## SF3A1 (Splicing factor 3A subunit 1), Homo sapiens (entries 1 to 265 of 1061)

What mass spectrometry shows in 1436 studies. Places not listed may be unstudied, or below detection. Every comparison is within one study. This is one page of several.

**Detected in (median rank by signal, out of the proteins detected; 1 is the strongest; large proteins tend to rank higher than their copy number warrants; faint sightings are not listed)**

RC-K8 cells; #140 of 7800 (1 study)
THP-1 macrophages (Homo sapiens with Vaccinia virus); #140 of 7200 (1 study)
MCF7 and T47D cells; #140 of 7400 (1 study)
1BR3-hTERT cells; #160 of 7400 (1 study)
NCI-H929 cells; #180 of 8500 (1 study)
Hep3B2.1-7 cells; #170 of 6600 (1 study)
NALM-6 cells; #190 of 8100 (1 study)
TEX cells; #180 of 6800 (1 study)
Flp-In T-REx 293 cells; #200 of 8300 (1 study)
iPSC-derived neuronal cells; #190 of 7600 (1 study)
OCI-Ly1 cells; #200 of 7900 (1 study)
iPSC-derived retinal pigment epithelium; #210 of 7600 (1 study)
acute myeloid leukemia cells; #160 of 4300 (1 study)
KYSE-270 cells; #220 of 8300 (1 study)
JJN-3 cells; #230 of 8400 (1 study)
1321N1 cells; #260 of 11000 (1 study)
cultured breast cell line; #210 of 6900 (1 study)
SNU-C5 cells (Homo sapiens with Escherichia coli); #250 of 9100 (1 study)
stem cell-derived cerebral organoids; #200 of 5600 (1 study)
SNU-C5 cells; #240 of 8000 (1 study)
iPSC-derived neural cells; #260 of 8300 (1 study)
mesangial cells; #240 of 6800 (1 study)
MEL202 R625G-DEG cells; #260 of 7900 (1 study)
N/TERT-1 keratinocytes; #240 of 6900 (1 study)
OMM2.3 cells; #170 of 3300 (1 study)
LM2 cells; #250 of 7400 (1 study)
cancer cell lines; #250 of 6900 (2 studies, 210 to 290)
Merkel cell carcinoma xenograft tumor (Homo sapiens with Mus musculus); #320 of 11000 (1 study)
SCC13 cells; #200 of 4400 (1 study)
naive pluripotent stem cells; #200 of 4300 (1 study)
SNU-423 cells; #250 of 6600 (1 study)
COR-L24 cells; #290 of 8500 (1 study)
SU.86.86 cells; #280 of 7900 (1 study)
293T cells (Homo sapiens with Severe acute respiratory syndrome coronavirus 2); #280 of 7600 (1 study)
1411H cells; #150 of 2100 (1 study)
fibroblasts (Homo sapiens with Human betaherpesvirus 5); #280 of 6900 (1 study)
giant cell tumor of bone cells; #280 of 7000 (1 study)
PeTa cells; #200 of 3700 (1 study)
Huh7 cells (Homo sapiens with SARS coronavirus); #270 of 6500 (1 study)
osteosarcoma cells; #290 of 7100 (1 study)
cervical squamous cell carcinoma cells; #280 of 6300 (1 study)
D283 Med cells; #340 of 9600 (1 study)
VL-17A cells; #270 of 6100 (1 study)
Expi293F cells; #210 of 3400 (1 study)
HK-2 cells (Homo sapiens with Severe acute respiratory syndrome coronavirus 2); #240 of 4300 (1 study)
Huh7 cells (Homo sapiens with Severe acute respiratory syndrome coronavirus 2); #270 of 5900 (2 studies, 260 to 290)
MCF7-TR cells; #130 of 1300 (1 study)
astrocytes (Homo sapiens with Human immunodeficiency virus 1 with Severe acute respiratory syndrome coronavirus 2); #270 of 5600 (1 study)
Ewing sarcoma cells; #310 of 7300 (1 study)
GAMG cells; #310 of 7000 (2 studies, 240 to 370)
451Lu cells; #230 of 4000 (1 study)
iPS cells; #210 of 3400 (5 studies, 190 to 840)
peripheral blood mononuclear cells; #290 of 5900 (5 studies, 230 to 1200)
synovial membrane; #310 of 7000 (1 study)
urothelial tumoroids; #230 of 3800 (1 study)
WaGa cells (Homo sapiens with Merkel cell polyomavirus); #240 of 4200 (1 study)
embryonic stem cells; #320 of 7100 (6 studies, 120 to 760)
LS180 cells; #410 of 11000 (1 study)
GSC456 glioblastoma stem cells; #330 of 7000 (1 study)
VM-Cub-1 cells; #200 of 2400 (1 study)
T2 cells; #280 of 4700 (1 study)
K029A cells; #330 of 6600 (1 study)
prostate cancer cells; #340 of 7100 (3 studies, 280 to 910)
AC16 cells (Homo sapiens with Severe acute respiratory syndrome coronavirus 2); #270 of 4400 (1 study)
U1 cells (Homo sapiens with Human immunodeficiency virus 1); #330 of 6400 (1 study)
SK-N-BE(2) cells (Homo sapiens with Human alphaherpesvirus 3); #310 of 5600 (1 study)
TIG-3 cells; #340 of 6700 (1 study)
OV231 cells; #360 of 7200 (1 study)
ABC-1 cells; #240 of 3300 (1 study)
SaOS-2 cells; #310 of 5400 (2 studies, 160 to 460)
astrocytes (Homo sapiens with Severe acute respiratory syndrome coronavirus 2); #320 of 5600 (1 study)
Kasumi-1 cells; #290 of 4500 (3 studies, 250 to 420)
gastric cancer cell lines; #370 of 7500 (1 study)
A549-ACE2 cells (Homo sapiens with Severe acute respiratory syndrome coronavirus 2); #330 of 5700 (3 studies, 330 to 1300)
spleen; #250 of 3200 (1 study)
SET-2 cells; #340 of 5900 (1 study)
urothelial tumor cells; #270 of 3700 (1 study)
Huh7 cells (Homo sapiens with MERS coronavirus); #360 of 6900 (1 study)
HEL92.1.7 cells; #330 of 5800 (1 study)
SK-MEL-28 cells; #370 of 7000 (2 studies, 320 to 410)
A549-ACE2 cells; #330 of 5700 (3 studies, 320 to 1200)
SW1990 cells; #380 of 7000 (1 study)
KM12L4a cells; #340 of 5600 (1 study)
Panc 10.05 cells; #340 of 5500 (1 study)
OCI-AML5 cells; #350 of 5900 (1 study)
medulloblastoma; #410 of 7700 (2 studies, 330 to 490)
PNT1A cells; #340 of 5300 (1 study)
C-28/I2 cells; #290 of 3800 (1 study)
MDA-MB-435 cells; #210 of 2000 (1 study)
TT cells; #420 of 8100 (1 study)
U937 cells; #340 of 5400 (6 studies, 240 to 700)
fibroblasts (Homo sapiens with Murine respirovirus); #400 of 7300 (1 study)
SW1710 cells; #240 of 2500 (1 study)
RS4;11 cells; #360 of 5800 (1 study)
SK-N-SH cells (Homo sapiens with Severe acute respiratory syndrome coronavirus 2); #320 of 4600 (1 study)
SKOV3-IP1 cells; #380 of 6300 (1 study)
KMS-34 cells; #330 of 4700 (1 study)
UT-7 cells; #370 of 5900 (1 study)
KG-1 cells; #380 of 6000 (1 study)
MD55A3 cells; #430 of 7700 (1 study)
MOLT-4 cells; #360 of 5600 (2 studies, 300 to 430)
ovarian clear cell carcinoma cells; #380 of 6100 (1 study)
NT2-D1 cells; #340 of 4800 (1 study)
KG-1a cells; #380 of 6000 (1 study)
GP2d cells; #390 of 6200 (1 study)
293T cells; #370 of 5400 (2 studies, 290 to 440)
HLE-B3 cells; #340 of 4600 (1 study)
SD-1 cells; #380 of 5700 (1 study)
T-REx-293 cells; #420 of 7100 (2 studies, 320 to 530)
MKL-1 cells (Homo sapiens with Merkel cell polyomavirus); #320 of 3900 (1 study)
CD4+CCR6+ T cells; #360 of 5000 (1 study)
SUIT-2.028 cells; #210 of 1700 (1 study)
OCI-AML2 cells; #370 of 5200 (2 studies, 320 to 420)
PL-21 cells; #390 of 5700 (1 study)
NT2 cells; #400 of 6100 (2 studies, 240 to 560)
pericytes (Homo sapiens with Severe acute respiratory syndrome coronavirus 2); #420 of 6500 (1 study)
PLB-985 cells; #400 of 5900 (1 study)
hESC-derived organoids; #440 of 7200 (1 study)
peripheral blood AML blasts; #380 of 5500 (1 study)
Patu-T cells; #270 of 2800 (1 study)
Flp-In 293 cells; #460 of 7700 (1 study)
CD4+ T cells; #380 of 5200 (4 studies, 340 to 750)
Ewing sarcoma xenograft tumors (Homo sapiens with Mus musculus); #400 of 5600 (1 study)
ERα-CALUX cells; #360 of 4700 (1 study)
SiHa cells (Homo sapiens with Human papillomavirus type 16); #340 of 3900 (1 study)
EOL-1 cells; #410 of 5900 (1 study)
Hs 578T cells; #400 of 5600 (2 studies, 190 to 610)
pericytes (Homo sapiens with Human immunodeficiency virus 1 with Severe acute respiratory syndrome coronavirus 2); #430 of 6500 (1 study)
RERF-LC-KJ cells; #310 of 3300 (1 study)
umbilical cord blood; #260 of 2200 (1 study)
CD34+ hematopoietic stem/progenitor cells; #460 of 7000 (1 study)
HCT116 cells; #390 of 5100 (34 studies, middle half 310 to 550)
peripheral blood leukemia cells; #410 of 5600 (3 studies, 390 to 420)
double-positive cells; #420 of 5800 (1 study)
Caco-2 cells (Homo sapiens with Severe acute respiratory syndrome coronavirus 2); #390 of 5100 (4 studies, 280 to 560)
HFFF-TERT fibroblasts (Homo sapiens with Vaccinia virus); #460 of 6900 (2 studies, 370 to 540)
HFFF2 cells; #450 of 6700 (1 study)
medulloblastoma tumor; #500 of 8300 (1 study)
SIG-M5 cells; #420 of 5800 (1 study)
NCI-H1568 cells; #470 of 7200 (1 study)
neurons; #420 of 5800 (1 study)
UM-UC-3 cells; #360 of 4100 (2 studies, 240 to 480)
WM239A cells; #470 of 7200 (1 study)
KARPAS-45 cells; #320 of 3400 (1 study)
neural progenitor cells; #430 of 5700 (5 studies, 200 to 680)
thymus; #310 of 3100 (1 study)
HFFF-TERT fibroblasts; #470 of 6900 (2 studies, 380 to 560)
HT-1080 cells; #400 of 5000 (5 studies, 240 to 950)
BeWo b30 cells; #360 of 4000 (1 study)
HFFF2 cells (Homo sapiens with Human betaherpesvirus 5); #470 of 6800 (1 study)
peripheral blood leukocytes; #360 of 4100 (1 study)
ALL-SIL cells; #330 of 3300 (1 study)
JeKo-1 cells; #430 of 5500 (1 study)
cultured cancer cells; #530 of 8300 (1 study)
SK-N-SH cells (Homo sapiens with Japanese encephalitis virus); #330 of 3200 (1 study)
SK-N-SH cells; #330 of 3300 (1 study)
A673 cells; #450 of 5900 (2 studies, 400 to 500)
LNCaP-abl cells; #250 of 1900 (1 study)
CCRF-CEM cells; #350 of 3600 (1 study)
HPB-ALL cells; #330 of 3200 (1 study)
telencephalic organoids; #450 of 5900 (1 study)
RKO cells; #430 of 5200 (9 studies, middle half 420 to 510)
NBL-S cells; #370 of 3900 (1 study)
OV81.2 cells; #500 of 7200 (1 study)
induced regulatory T cells; #350 of 3500 (1 study)
HCCLM3 cells; #450 of 5800 (1 study)
SW480 and SW620 cells; #360 of 3700 (1 study)
SK-N-BE(2) cells; #480 of 6600 (2 studies, 270 to 690)
SH-SY5Y cells; #500 of 7100 (16 studies, middle half 420 to 640)
Calu-3 cells; #510 of 7400 (2 studies, 200 to 820)
stem cell-derived islets; #410 of 4700 (1 study)
LP-1 cells; #540 of 8100 (1 study)
SKM-1 cells; #460 of 6000 (1 study)
P12-ICHIKAWA cells; #350 of 3300 (1 study)
activated CD4+ T cells; #350 of 3400 (1 study)
THP-1 cells (Homo sapiens with Semliki Forest virus); #420 of 4900 (1 study)
HEK293T cells; #410 of 4700 (50 studies, middle half 260 to 580)
A431/CCKBR cells; #360 of 3500 (1 study)
SEM cells; #550 of 8100 (1 study)
tumor; #480 of 6200 (1 study)
MDA-MB-468 cells; #460 of 5600 (5 studies, 250 to 480)
KM12 cells; #450 of 5500 (2 studies, 380 to 530)
NB4 cells; #430 of 4900 (2 studies, 400 to 460)
Jurkat cells; #460 of 5600 (19 studies, middle half 320 to 580)
C1R cells; #290 of 2200 (1 study)
HEK293 cells; #450 of 5300 (54 studies, middle half 330 to 650)
neural stem cell spheroids; #320 of 2600 (1 study)
A549 cells (Homo sapiens with Human adenovirus C serotype 5); #470 of 5600 (1 study)
regulatory T cells; #350 of 3100 (1 study)
SeAx cells; #370 of 3500 (1 study)
HEK293 Flp-In cells; #580 of 8400 (1 study)
OCI-AML3 cells; #410 of 4300 (3 studies, 260 to 930)
breast cell lines; #300 of 2300 (1 study)
naive T cells; #460 of 5400 (1 study)
EA.hy926 cells; #560 of 7900 (2 studies, 550 to 570)
NB1 cells; #580 of 8300 (2 studies, 300 to 860)
memory T cells; #470 of 5500 (1 study)
KBM-7 cells; #550 of 7500 (1 study)
pancreatic cancer cell lines; #380 of 3500 (1 study)
CD3+ T cells; #360 of 3100 (1 study)
HBLAK cells; #310 of 2400 (1 study)
hematopoietic stem cells; #380 of 3500 (1 study)
dermal microvascular endothelial cells; #520 of 6700 (2 studies, 430 to 620)
induced pluripotent stem cells; #530 of 7000 (20 studies, middle half 370 to 720)
lentoid bodies; #600 of 8700 (1 study)
embryoid bodies; #550 of 7200 (1 study)
T-ALL cells; #440 of 4800 (2 studies, 430 to 460)
SUM159PT cells; #480 of 5600 (6 studies, 320 to 890)
bone marrow leukemic blasts; #300 of 2200 (1 study)
LS1034 cells; #570 of 7900 (1 study)
HUVEC-CS cells; #500 of 5900 (1 study)
NLF cells; #390 of 3600 (1 study)
SK-N-SH cells (Homo sapiens with West Nile virus); #370 of 3200 (1 study)
NCM460 cells; #240 of 1300 (1 study)
ME-1 cells; #500 of 5800 (1 study)
SF188 cells; #340 of 2800 (1 study)
HSC-6 cells; #370 of 3200 (1 study)
LOUCY cells; #400 of 3600 (1 study)
SW48 cells; #380 of 3400 (1 study)
fibroblasts (Homo sapiens with human cytomegalovirus); #540 of 6600 (1 study)
mammary xenograft tumor (Homo sapiens with Mus musculus); #600 of 8100 (1 study)
PEER cells; #390 of 3400 (1 study)
colon cancer cells; #520 of 6100 (1 study)
A549-hACE2 cells; #550 of 6700 (1 study)
pluripotent stem cell-derived neurons; #430 of 4100 (1 study)
A549 cells (Homo sapiens with Influenza A virus); #560 of 7100 (4 studies, 220 to 950)
RH36 cells; #440 of 4300 (1 study)
Calu-3 cells (Homo sapiens with Severe acute respiratory syndrome coronavirus 2); #580 of 7400 (4 studies, 230 to 980)
A549 cells (Homo sapiens with Simian adenovirus Y25 with Severe acute respiratory syndrome coronavirus 2); #540 of 6400 (1 study)
chronic lymphocytic leukemia cells; #420 of 3800 (3 studies, 330 to 950)
U2OS cells; #470 of 4800 (20 studies, middle half 260 to 720)
A549-hACE2 cells (Homo sapiens with Severe acute respiratory syndrome coronavirus 2); #560 of 6700 (1 study)
HAP1 cells; #570 of 7000 (12 studies, middle half 240 to 720)
HaCaT cells (Homo sapiens with Human alphaherpesvirus 1); #520 of 5800 (1 study)
BJ-5ta cells; #550 of 6400 (1 study)
PEO1 cells; #550 of 6300 (1 study)
neuroblastoma cells; #360 of 2700 (2 studies, 260 to 460)
OPM-2 cells; #630 of 8100 (1 study)
conventional CD4+ T cells; #380 of 3000 (1 study)
HMC3 cells; #630 of 8100 (2 studies, 570 to 700)
SK-MEL-239 cells; #480 of 4700 (1 study)
HEK293A cells; #460 of 4400 (1 study)
MOLT-16 cells; #410 of 3400 (1 study)
fibroblasts; #540 of 5700 (6 studies, 380 to 1200)
liver sinusoidal endothelial cells; #590 of 6800 (1 study)
HSB-2 cells; #410 of 3300 (1 study)
iPSC-derived cardiac cells; #590 of 6800 (1 study)
HSMM-C3 cells; #460 of 4100 (1 study)
Mono-Mac-6 cells; #560 of 6000 (1 study)
PSN1 cells; #680 of 8900 (1 study)
OVCAR-3 cells; #620 of 7300 (3 studies, 360 to 870)
HEK293T cells (Homo sapiens with Human immunodeficiency virus 2); #210 of 820 (1 study)
AML cells; #550 of 5800 (4 studies, 220 to 770)
retinal pigment epithelium; #610 of 7100 (1 study)
HL-60 cells; #490 of 4600 (6 studies, 190 to 700)
endothelial cells; #480 of 4300 (1 study)
lymphoblastoid cells; #440 of 3600 (2 studies, 410 to 470)
SW620 cells; #520 of 5000 (6 studies, 370 to 720)
lymphoma cell lines; #700 of 9100 (1 study)
pericytes; #590 of 6500 (1 study)
HFFF-TERT fibroblasts (Homo sapiens with Human betaherpesvirus 5); #620 of 7000 (2 studies, 530 to 700)
iPSC-derived podocytes; #430 of 3400 (1 study)
mammary epithelial and breast cancer cell lines; #480 of 4300 (1 study)
ML-2 cells; #560 of 5800 (1 study)
Huh7 cells; #600 of 6500 (14 studies, middle half 400 to 740)